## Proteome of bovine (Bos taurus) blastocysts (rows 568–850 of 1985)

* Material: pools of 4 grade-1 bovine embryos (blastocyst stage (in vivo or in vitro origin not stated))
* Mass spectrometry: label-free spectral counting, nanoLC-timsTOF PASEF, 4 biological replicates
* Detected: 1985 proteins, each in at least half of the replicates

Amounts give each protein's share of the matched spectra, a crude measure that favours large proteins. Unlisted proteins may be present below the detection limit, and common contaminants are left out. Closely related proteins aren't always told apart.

| gene | protein | share (ppm) |
| --- | --- | --- |
| CARS2 | Cysteine--tRNA ligase, mitochondrial | 440 |
| SERBP1 | SERPINE1 mRNA binding protein 1 | 440 |
| F1N533 | RNA helicase | 440 |
| SCP2 | Sterol carrier protein 2 | 440 |
| YWHAB | 14-3-3 protein beta/alpha | 440 |
| GUSB | Beta-glucuronidase | 440 |
| KPNA2 | Importin subunit alpha | 440 |
| SRP68 | Signal recognition particle subunit SRP68 | 440 |
| PCNA | Proliferating cell nuclear antigen | 440 |
| DDX1 | ATP-dependent RNA helicase DDX1 | 440 |
| CISD1 | CDGSH iron-sulfur domain-containing protein 1 | 440 |
| PABPC4 | Polyadenylate-binding protein | 430 |
| AP2A1 | AP-2 complex subunit alpha | 430 |
| UCHL1 | Ubiquitin carboxyl-terminal hydrolase isozyme L1 | 430 |
| SSRP1 | FACT complex subunit SSRP1 | 430 |
| PSMD12 | 26S proteasome non-ATPase regulatory subunit 12 | 430 |
| NNT | NAD(P) transhydrogenase, mitochondrial | 420 |
| SNAP23 | Synaptosomal-associated protein | 420 |
| RAB14 | Ras-related protein Rab-14 | 420 |
| Ociad1 | OCIA domain-containing protein 1 | 420 |
| PLAA | PLAA protein | 420 |
| NAPA | Alpha-soluble NSF attachment protein | 420 |
| IDH3B | Isocitrate dehydrogenase [NAD] subunit beta, mitochondrial | 420 |
| PDHX | Pyruvate dehydrogenase protein X component | 420 |
| SEPTIN2 | Septin-2 | 420 |
| LRRC47 | Leucine rich repeat containing 47 | 420 |
| PPIA | Peptidyl-prolyl cis-trans isomerase A | 420 |
| ESD | S-formylglutathione hydrolase | 420 |
| HADH | Hydroxyacyl-CoA dehydrogenase | 420 |
| DCTN2 | Dynactin subunit 2 | 420 |
| DDX27 | Probable ATP-dependent RNA helicase DDX27 | 420 |
| FLOT1 | Flotillin-1 | 420 |
| VCL | Metavinculin | 420 |
| TOP1 | DNA topoisomerase I | 420 |
| DSTN | Destrin | 420 |
| ST13 | ST13 Hsp70 interacting protein | 420 |
| MARS1 | Methionine--tRNA ligase, cytoplasmic | 420 |
| TOMM70 | Translocase of outer mitochondrial membrane 70 | 420 |
| SRP54 | Signal recognition particle subunit SRP54 | 420 |
| GPI | Glucose-6-phosphate isomerase | 420 |
| CPT2 | Carnitine O-palmitoyltransferase 2, mitochondrial | 420 |
| TSFM | Elongation factor Ts, mitochondrial | 420 |
| RPS12 | Small ribosomal subunit protein eS12 | 420 |
| ZNF215 | CCHC-type domain-containing protein | 420 |
| TKT | TKT protein | 410 |
| RARS1 | Arginine--tRNA ligase, cytoplasmic | 410 |
| ACOT9 | Acyl-coenzyme A thioesterase 9, mitochondrial | 410 |
| RPS20 | Small ribosomal subunit protein uS10 | 410 |
| GRHPR | Glyoxylate and hydroxypyruvate reductase | 410 |
| RPS23 | Small ribosomal subunit protein uS12 | 410 |
| ERH | Enhancer of rudimentary homolog | 410 |
| LDHB | L-lactate dehydrogenase B chain | 410 |
| VAMP3 | Vesicle-associated membrane protein 3 | 400 |
| ETFDH | Electron transfer flavoprotein-ubiquinone oxidoreductase, mitochondrial | 400 |
| MCM2 | DNA replication licensing factor MCM2 | 400 |
| SF3A1 | Splicing factor 3A subunit 1 | 390 |
| CLINT1 | Clathrin interactor 1 | 390 |
| NCLN | Nicalin | 390 |
| CYCS | Cytochrome c | 390 |
| NAALAD2 | N-acetylated alpha-linked acidic dipeptidase 2 | 390 |
| ARMC10 | Armadillo repeat containing 10 | 390 |
| LAMP1 | Lysosome-associated membrane glycoprotein 1 | 390 |
| IDH1 | Isocitrate dehydrogenase [NADP] cytoplasmic | 390 |
| EIF3J | Eukaryotic translation initiation factor 3 subunit J | 390 |
| GFPT1 | Glutamine--fructose-6-phosphate transaminase (isomerizing) | 390 |
| ALYREF | THO complex subunit 4 | 390 |
| CAT | Catalase | 390 |
| SDHB | Succinate dehydrogenase [ubiquinone] iron-sulfur subunit, mitochondrial | 390 |
| SLC25A12 | Solute carrier family 25 member 12 | 390 |
| GLDC | Glycine cleavage system P protein | 390 |
| CDC5L | Cell division cycle 5-like protein | 390 |
| COPS4 | COP9 signalosome complex subunit 4 | 390 |
| ATP6V0A4 | V-type proton ATPase subunit a | 390 |
| PSMA7 | Proteasome subunit alpha type-7 | 390 |
| PTGS2 | Prostaglandin G/H synthase 2 | 390 |
| SRSF6 | Serine/arginine-rich splicing factor 6 | 390 |
| STX7 | Syntaxin-7 | 390 |
| RPL31 | Large ribosomal subunit protein eL31 | 390 |
| RTCA | RNA 3'-terminal phosphate cyclase | 390 |
| AP3D1 | AP-3 complex subunit delta-1 | 390 |
| DDX6 | RNA helicase | 390 |
| APOO | MICOS complex subunit MIC26 | 390 |
| NDUFC2 | NADH dehydrogenase [ubiquinone] 1 subunit C2 | 390 |
| APEX1 | DNA repair nuclease/redox regulator APEX1 | 390 |
| EIF3D | Eukaryotic translation initiation factor 3 subunit D | 390 |
| SLC1A1 | Excitatory amino acid transporter 3 | 390 |
| SMARCA4 | SWI/SNF-related matrix-associated actin-dependent regulator of chromatin subfamily A member 4 | 380 |
| SON | SON DNA and RNA binding protein | 380 |
| PGD | 6-phosphogluconate dehydrogenase, decarboxylating | 380 |
| PRKCSH | Glucosidase 2 subunit beta | 380 |
| PATJ | PATJ crumbs cell polarity complex component | 380 |
| TOMM40 | Mitochondrial import receptor subunit TOM40 homolog | 380 |
| ELAVL1 | ELAV-like protein | 380 |
| SLC25A22 | Mitochondrial glutamate carrier 1 | 380 |
| NUP205 | Nucleoporin 205 | 370 |
| DHODH | Dihydroorotate dehydrogenase (quinone), mitochondrial | 370 |
| TMEM43 | Transmembrane protein 43 | 370 |
| AMT | Aminomethyltransferase, mitochondrial | 370 |
| VRK1 | Serine/threonine-protein kinase VRK1 | 370 |
| ALDH4A1 | Delta-1-pyrroline-5-carboxylate dehydrogenase, mitochondrial | 370 |
| ARPC3 | Actin-related protein 2/3 complex subunit 3 | 360 |
| HNRNPA3 | Heterogeneous nuclear ribonucleoprotein A3 | 360 |
| MSH2 | DNA mismatch repair protein Msh2 | 360 |
| SCFD1 | Sec1 family domain containing 1 | 360 |
| SRSF3/SRSF7 | Serine/arginine-rich splicing factor 3 | 360 |
| CAPZB | F-actin-capping protein subunit beta | 360 |
| EIF5A | Eukaryotic translation initiation factor 5A-1 | 360 |
| ARF6 | ADP-ribosylation factor 6 | 360 |
| TOMM22 | Mitochondrial import receptor subunit TOM22 homolog | 360 |
| EIF3F | Eukaryotic translation initiation factor 3 subunit F | 360 |
| CRAT | Carnitine O-acetyltransferase | 360 |
| EIF3H | Eukaryotic translation initiation factor 3 subunit H | 360 |
| CIT | Citron Rho-interacting kinase | 360 |
| NAP1L4 | Nucleosome assembly protein 1-like 4 | 360 |
| RPS15 | Small ribosomal subunit protein uS19 | 360 |
| SUPT5H | Transcription elongation factor SPT5 | 360 |
| SNRPD1 | Small nuclear ribonucleoprotein Sm D1 | 360 |
| CSDE1 | Cold shock domain containing E1 | 360 |
| MCM5 | DNA replication licensing factor MCM5 | 350 |
| TPD52 | Uncharacterized protein | 350 |
| EIF3I | Eukaryotic translation initiation factor 3 subunit I | 350 |
| SPTAN1 | Spectrin alpha, non-erythrocytic 1 | 350 |
| PPP2R1A | Serine/threonine-protein phosphatase 2A 65 kDa regulatory subunit A alpha isoform | 350 |
| PSMD4 | 26S proteasome non-ATPase regulatory subunit 4 | 350 |
| AHCY | Adenosylhomocysteinase | 350 |
| CORO1C | Coronin | 350 |
| CSE1L | Exportin-2 | 350 |
| UGP2 | UTP--glucose-1-phosphate uridylyltransferase | 350 |
| VARS1 | Valyl-tRNA synthetase | 340 |
| CYB5A | Cytochrome b5 | 340 |
| H2AZ1/H2AZ2 | Histone H2A.Z | 340 |
| RPL19 | Large ribosomal subunit protein eL19 | 340 |
| RPL30 | Large ribosomal subunit protein eL30 | 340 |
| YARS1 | Tyrosine--tRNA ligase | 340 |
| USP5 | Ubiquitin carboxyl-terminal hydrolase | 340 |
| PLS1 | Plastin-1 | 340 |
| ERLIN2 | Erlin-2 | 340 |
| RPS27 | Small ribosomal subunit protein eS27 | 330 |
| THRAP3 | Thyroid hormone receptor associated protein 3 | 330 |
| SF3B2 | Splicing factor 3b subunit 2 | 330 |
| ARCN1 | Coatomer subunit delta | 330 |
| MRPS26 | Small ribosomal subunit protein mS26 | 330 |
| SSR4 | Translocon-associated protein subunit delta | 330 |
| COX5A | Cytochrome c oxidase subunit 5A, mitochondrial | 330 |
| MMAB | Corrinoid adenosyltransferase MMAB | 330 |
| PSMD13 | 26S proteasome non-ATPase regulatory subunit 13 | 330 |
| PSMB1 | Proteasome subunit beta type-1 | 330 |
| ME1 | Malic enzyme | 330 |
| PSPC1 | Paraspeckle component 1 | 330 |
| RBM4 | RNA-binding protein 4 | 330 |
| GSTP1 | Glutathione S-transferase P | 330 |
| DDOST | Dolichyl-diphosphooligosaccharide--protein glycosyltransferase 48 kDa subunit | 330 |
| PSMB4 | Proteasome subunit beta type-4 | 330 |
| ACADVL | Very long-chain specific acyl-CoA dehydrogenase, mitochondrial | 330 |
| NONO | Non-POU domain containing octamer binding | 330 |
| SYPL1 | Synaptophysin like 1 | 330 |
| ATP1B1 | Sodium/potassium-transporting ATPase subunit beta | 330 |
| IDH2 | Isocitrate dehydrogenase [NADP], mitochondrial | 330 |
| DDX46 | RNA helicase | 330 |
| NDUFA10 | NADH dehydrogenase [ubiquinone] 1 alpha subcomplex subunit 10, mitochondrial | 330 |
| NME2 | Nucleoside diphosphate kinase B | 330 |
| NUP133 | Nucleoporin 133 | 330 |
| ERP44 | Endoplasmic reticulum resident protein 44 | 330 |
| PRPF19 | Pre-mRNA-processing factor 19 | 330 |
| RAB10 | RAB10 protein | 330 |
| AGK | Acylglycerol kinase | 330 |
| NUP54 | Nucleoporin 54kDa | 330 |
| UTF1 | Uncharacterized protein | 330 |
| AURKA | Aurora kinase A | 330 |
| RAB5A | Ras-related protein Rab-5A | 330 |
| SMCHD1 | Structural maintenance of chromosomes flexible hinge domain containing 1 | 330 |
| WDR1 | WD repeat-containing protein 1 | 330 |
| DARS1 | Aspartate--tRNA ligase, cytoplasmic | 330 |
| PARK7 | Parkinson disease protein 7 homolog | 330 |
| SLC25A5 | ADP/ATP translocase 2 | 330 |
| COPS3 | COP9 signalosome complex subunit 3 | 330 |
| ENPP1 | Ectonucleotide pyrophosphatase/phosphodiesterase 1 | 330 |
| GSR | Glutathione reductase | 330 |
| DNM1L | Dynamin-1-like protein | 330 |
| NSFL1C | NSFL1 cofactor p47 | 330 |
| TNPO1 | Transportin-1 | 330 |
| ETF1 | Eukaryotic peptide chain release factor subunit 1 | 330 |
| SRP72 | Signal recognition particle subunit SRP72 | 330 |
| IVD | Isovaleryl-CoA dehydrogenase, mitochondrial | 330 |
| RPL21 | 60S ribosomal protein L21 | 330 |
| NDUFAF4 | NADH dehydrogenase [ubiquinone] 1 alpha subcomplex assembly factor 4 | 330 |
| CLGN | Calmegin | 320 |
| PLD3 | 5'-3' exonuclease PLD3 | 320 |
| SEC63 | SEC63 homolog, protein translocation regulator | 320 |
| ABCE1 | ABCE1 protein | 320 |
| MIA3 | Transport and Golgi organization protein 1 homolog | 320 |
| GNS | N-acetylglucosamine-6-sulfatase | 320 |
| EIF4G2 | Eukaryotic translation initiation factor 4 gamma 2 | 320 |
| PDK3 | Protein-serine/threonine kinase | 320 |
| ACSL6 | Acyl-CoA synthetase long chain family member 6 | 320 |
| CTSL/CTSV | Procathepsin L | 310 |
| UPF1 | UPF1 RNA helicase and ATPase | 310 |
| WEE2 | Wee1-like protein kinase | 310 |
| SOAT1 | O-acyltransferase | 310 |
| DNAJB11 | DnaJ homolog subfamily B member 11 | 310 |
| PNN | Pinin | 310 |
| DDX39A | RNA helicase | 310 |
| SUCLA2 | Succinate--CoA ligase [ADP-forming] subunit beta, mitochondrial | 310 |
| NDUFAB1 | Acyl carrier protein, mitochondrial | 310 |
| PALLD | Palladin, cytoskeletal associated protein | 310 |
| SLC25A1 | Tricarboxylate transport protein, mitochondrial | 310 |
| NDUFV2 | NADH dehydrogenase [ubiquinone] flavoprotein 2, mitochondrial | 310 |
| EIF5 | Eukaryotic translation initiation factor 5 | 310 |
| NMT1 | Glycylpeptide N-tetradecanoyltransferase 1 | 310 |
| SNRPD2 | Small nuclear ribonucleoprotein Sm D2 | 310 |
| DNAJC3 | DnaJ homolog subfamily C member 3 | 310 |
| DNAJA2 | DnaJ homolog subfamily A member 2 | 310 |
| HIBCH | 3-hydroxyisobutyryl-CoA hydrolase, mitochondrial | 310 |
| FKBP3 | Peptidyl-prolyl cis-trans isomerase FKBP3 | 310 |
| ATP5PF | ATP synthase peripheral stalk subunit F6, mitochondrial | 310 |
| AGPS | Alkylglycerone-phosphate synthase | 310 |
| PRPF40A | Pre-mRNA processing factor 40 homolog A | 310 |
| SMC1A | Structural maintenance of chromosomes protein 1A | 300 |
| ATP5MK | ATP synthase F(0) complex subunit k, mitochondrial | 300 |
| HAPLN3 | HAPLN3 protein | 300 |
| EPS15 | EPS15 protein | 300 |
| ARF4 | ADP-ribosylation factor 4 | 300 |
| FKBP15 | Peptidylprolyl isomerase | 300 |
| COPB2 | Coatomer subunit beta' | 300 |
| ERLIN1 | ER lipid raft associated 1 | 300 |
| RPS11 | Small ribosomal subunit protein uS17 | 300 |
| RAB18 | Ras-related protein Rab-18 | 300 |
| RPL27 | Large ribosomal subunit protein eL27 | 300 |
| DPM1 | Dolichol-phosphate mannosyltransferase subunit 1 | 300 |
| ATP5MF | ATP synthase F(0) complex subunit f, mitochondrial | 300 |
| TSG101 | TSG101 protein | 300 |
| HEATR1 | HEAT repeat-containing protein 1 | 300 |
| SEPTIN9 | Septin 9 | 300 |
| SEC22B | SEC22 homolog B, vesicle trafficking protein | 300 |
| TIMM50 | Mitochondrial import inner membrane translocase subunit TIM50 | 300 |
| RAB9A | RAB9A, member RAS oncogene family | 300 |
| TPD52L2 | TPD52 like 2 | 300 |
| BPGM | Bisphosphoglycerate mutase | 300 |
| G5E513 | Ig mu chain C region | 300 |
| TAGLN2 | Transgelin-2 | 300 |
| MRPL11 | Large ribosomal subunit protein uL11m | 300 |
| GCN1 | GCN1 activator of EIF2AK4 | 300 |
| GTPBP4 | Nucleolar GTP-binding protein 1 | 300 |
| ACTR3 | Actin-related protein 3 | 300 |
| PICALM | Phosphatidylinositol binding clathrin assembly protein | 290 |
| SNX1/SNX2 | Sorting nexin-1 | 290 |
| EPS15L1 | Epidermal growth factor receptor pathway substrate 15 like 1 | 290 |
| PNPT1 | Polynucleotide phosphorylase 1 | 290 |
| DYNLRB1 | Dynein light chain roadblock-type 1 | 290 |
| MTA3 | Metastasis-associated protein MTA3 | 290 |
| RALY | RALY heterogeneous nuclear ribonucleoprotein | 290 |
| KIF15 | Kinesin family member 15 | 290 |
| ARF5 | ADP ribosylation factor 5 | 290 |
| UBR4 | Ubiquitin protein ligase E3 component n-recognin 4 | 290 |
| LRRFIP1 | LRR binding FLII interacting protein 1 | 290 |
| ACTR2 | Actin-related protein 2 | 290 |
| TUBA1D | Tubulin alpha-1D chain | 290 |
| MCAT | Malonyl-CoA-acyl carrier protein transacylase | 280 |
| RIDA | 2-iminobutanoate/2-iminopropanoate deaminase | 280 |
| ACADM | Medium-chain specific acyl-CoA dehydrogenase, mitochondrial | 280 |
| SOD1 | Superoxide dismutase [Cu-Zn] | 280 |
| HNRNPDL | Heterogeneous nuclear ribonucleoprotein D like | 280 |
| MMUT | Methylmalonyl-CoA mutase, mitochondrial | 280 |
| SSR1 | Translocon-associated protein subunit alpha | 280 |
| SRRM1 | Serine and arginine repetitive matrix 1 | 280 |
| ATP6V1H | V-type proton ATPase subunit H | 280 |
| GBA1 | Lysosomal acid glucosylceramidase | 280 |
| UQCRFS1 | Cytochrome b-c1 complex subunit Rieske, mitochondrial | 280 |
| MAN2B1 | Lysosomal alpha-mannosidase | 280 |
| PRKAR2A | cAMP-dependent protein kinase type II-alpha regulatory subunit | 280 |
| CARHSP1 | Calcium regulated heat stable protein 1, 24kDa | 280 |
| SNRNP70 | U1 small nuclear ribonucleoprotein 70 kDa | 280 |
| ACTR1A | Actin related protein 1A | 280 |
| NUP155 | Nucleoporin 155 | 280 |
| SLC27A4 | Solute carrier family 27 (Fatty acid transporter), member 4 | 280 |
| CDC37 | Hsp90 co-chaperone Cdc37 | 280 |
| MTREX | Mtr4 exosome RNA helicase | 280 |
| CDK1 | Cyclin-dependent kinase 1 | 280 |
| CHD4 | DNA helicase | 280 |
| THOP1 | Thimet oligopeptidase | 280 |
| OPTN | Optineurin | 280 |
| CNP | 2',3'-cyclic-nucleotide 3'-phosphodiesterase | 280 |
| RBM14 | RNA-binding protein 14 | 280 |